Klc1 (Kinesin light chain 1) in Rattus norvegicus [P37285]

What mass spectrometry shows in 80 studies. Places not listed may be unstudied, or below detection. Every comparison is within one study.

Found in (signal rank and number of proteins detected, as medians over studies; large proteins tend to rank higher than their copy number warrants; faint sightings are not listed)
  cortical neurons — #220 of 3300 (2 studies, 140 to 290)
  lateral septum — #290 of 3800 (1 study)
  neurointermediate lobe of pituitary — #470 of 7400 (2 studies, 400 to 540)
  oligodendrocyte precursor cells — #460 of 3400 (1 study)
  trigeminal ganglion — #580 of 4800 (1 study)
  visual cortex — #370 of 1900 (1 study)
  medial prefrontal cortex — #570 of 4500 (1 study)
  cardiac fibroblasts — #480 of 2800 (1 study)
  INS-1 832/13 cells — #540 of 3200 (1 study)
  cardiomyocytes — #580 of 3000 (3 studies, 430 to 710)
  hippocampus — #700 of 4200 (10 studies, middle half 560 to 820)
  INS-1E cells — #900 of 6300 (2 studies, 400 to 1400)
  spinal cord — #910 of 5500 (4 studies, 820 to 1200)
  primitive heart tube — #1100 of 7100 (1 study)
  R28 cells — #850 of 4200 (1 study)
  nucleus accumbens — #1100 of 5900 (2 studies, 380 to 1700)
  PC12 cells — #830 of 3600 (3 studies, 460 to 1400)
  medial amygdala — #980 of 4500 (1 study)
  blood — #540 of 1400 (1 study)
  heart primordium — #1300 of 7200 (1 study)
  astrocytes — #950 of 3700 (1 study)
  neocortex — #900 of 3300 (1 study)
  lung — #1200 of 5100 (3 studies, 930 to 2100)
  cerebellar white matter — #1200 of 4900 (1 study)
  brain — #970 of 3200 (7 studies, 340 to 2000)
  cultured neuronal cells — #1400 of 6300 (1 study)
  INS-1 cells — #1300 of 5000 (1 study)
  right atrium — #1400 of 5700 (1 study)
  frontal cortex — #1400 of 5800 (2 studies, 770 to 2000)
  left ventricle — #1400 of 5400 (1 study)
  cerebellum molecular layer — #1400 of 5100 (1 study)
  left atrium — #1500 of 5600 (1 study)
  cardiomyocyte-neuron co-culture — #990 of 2500 (1 study)
  kidney — #1700 of 7300 (3 studies, 1100 to 2900)
  right ventricle — #1500 of 5300 (1 study)
  heart — #1400 of 4200 (9 studies, middle half 1400 to 1700)
  glomerulus — #1700 of 6200 (1 study)
  heart ventricle — #1100 of 2100 (1 study)
  NR8383 cells — #1900 of 6000 (1 study)
  Sertoli cells — #1700 of 4400 (1 study)
  bone marrow mesenchymal stromal cells — #2400 of 7300 (1 study)
  spleen — #1400 of 2600 (1 study)
  cerebral cortex — #1800 of 3900 (1 study)
  heart left ventricle — #1700 of 3400 (3 studies, 660 to 1800)
  testis — #1600 of 2900 (2 studies, 1400 to 1800)
  ovary — #1500 of 2400 (1 study)
  submandibular gland — #2200 of 4700 (1 study)
  prostate — #2100 of 3900 (1 study)
  liver — #2800 of 5600 (2 studies, 2000 to 3600)
  kidney tubules — #2900 of 5900 (1 study)
  atrial cardiomyocytes — #2600 of 4400 (1 study)
  RCS cells — #2300 of 3400 (1 study)

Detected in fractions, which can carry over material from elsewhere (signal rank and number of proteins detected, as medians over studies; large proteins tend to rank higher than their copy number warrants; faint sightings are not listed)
  cultured neurons, membranes — #140 of 2300 (1 study)
  INS-1E cells, cytoplasm — #480 of 6800 (1 study)
  hippocampus, synaptoneurosomes — #580 of 3800 (1 study)
  frontal cortex, synaptosomes — #880 of 6700 (1 study)
  L6 myoblasts, membranes — #1200 of 6200 (1 study)

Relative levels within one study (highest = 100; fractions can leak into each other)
  brain 100, lung 49, testis 41, heart 32, down to liver 12
  lung 100, skeletal muscle 60, kidney 34, testis 20
  fractions of INS-1E cells: cytoplasm 100, whole 20, nucleus 7, membranes 3

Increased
  1 day of differentiation vs undifferentiated myoblasts — membrane-enriched fraction of rat L6 myoblast cell line differentiated into myotubes — 1.4-fold (n=3)
  3 days of differentiation vs undifferentiated myoblasts — membrane-enriched fraction of rat L6 myoblast cell line differentiated into myotubes — 2.1-fold (n=3)
  7-day myotubes vs undifferentiated myoblasts — membrane-enriched fraction of rat L6 myoblast cell line differentiated into myotubes — 2.5-fold (n=3)

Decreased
  angiotumoroid (tumor cells plus microvascular fragments) vs tumor cell spheroid — angiotumoroids of primary rat breast tumor cells co-cultured with adipose-derived microvascular fragments in low-attachment culture vs spheroids of primary rat breast tumor cells grown in low-attachment culture — 1.8-fold (n=4)

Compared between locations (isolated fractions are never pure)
  cytoplasm vs total lysate — Rattus norvegicus INS-1E cells — 3.5-fold higher (n=3)
  membrane fraction vs total lysate — Rattus norvegicus INS-1E cells — 7.5-fold lower (n=3)
  nucleus vs total lysate — Rattus norvegicus INS-1E cells — 3.1-fold lower (n=3)
  tubules vs glomeruli, after ex vivo perifusion — Rattus norvegicus — 2.8-fold lower (n=3)
  liver vs brain — Rattus norvegicus — 8.6-fold lower (n=8, technical repeats)
  lung vs kidney — Rattus norvegicus — 2.7-fold higher (n=4)